**Gallus gallus YBX3 (CSD domain-containing protein) [A0A1D5NWH9]**

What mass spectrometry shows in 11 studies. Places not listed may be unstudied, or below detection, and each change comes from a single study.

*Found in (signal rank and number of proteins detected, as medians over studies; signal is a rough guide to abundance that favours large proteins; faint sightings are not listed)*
midbrain	no. 160 of 5800 (1 study)
brain	no. 370 of 6300 (1 study)
breast muscle	no. 240 of 1300 (1 study)
skeletal muscle	no. 390 of 1000 (1 study)
embryonic fibroblasts	no. 590 of 2300 (1 study)
DT40 cells	no. 1100 of 5100 (2 studies, 880 to 1300)
chondrogenic micromass culture	no. 1600 of 5900 (1 study)
liver	no. 1400 of 3300 (2 studies, 620 to 2200)
bursa of Fabricius (Gallus gallus with Reticuloendotheliosis virus)	no. 2600 of 5600 (1 study)

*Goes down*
chondrogenic micromass cultures from chicken embryonic limb bud chondroprogenitor cells; day 6 vs day 1 of chondrogenic culture: 11x (n=3)

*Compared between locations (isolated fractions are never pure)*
Gallus gallus embryo cells; migrasomes (collagen) vs cell body: 3.1x lower (n=3)
Gallus gallus embryo cells; migrasomes (trypsin) vs cell body: 3.5x lower (n=2)